Title: PI 18:2_22:6

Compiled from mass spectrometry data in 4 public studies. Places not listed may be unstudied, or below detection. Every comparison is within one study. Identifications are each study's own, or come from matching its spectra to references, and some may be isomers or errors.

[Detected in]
• skeletal muscle (Danio rerio) | 1 study
• kidney (Mus musculus) | 1 study
• skeletal muscle (Mus musculus) | 1 study
• cerebrum (Mus musculus) | 1 study

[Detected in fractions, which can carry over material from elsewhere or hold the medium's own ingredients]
• heart, mitochondria (Mus musculus) | 1 study